# CG16760 – Purine nucleoside phosphorylase, Drosophila melanogaster

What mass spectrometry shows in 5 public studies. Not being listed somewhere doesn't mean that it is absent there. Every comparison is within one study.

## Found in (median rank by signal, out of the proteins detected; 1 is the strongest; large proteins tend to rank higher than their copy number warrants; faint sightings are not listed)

- prepupa [#1200 of 6900 (1 study)]
- head [#1300 of 5300 (3 studies, 640 to 1500)]
- larva [#3200 of 5000 (1 study)]

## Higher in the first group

- P. entomophila infection (6 h) vs uninfected [dissected guts of adult male Drosophila melanogaster]: 1.8× (n=5)
- P. entomophila infection (16 h) vs uninfected [dissected guts of adult male Drosophila melanogaster]: 1.7× (n=5)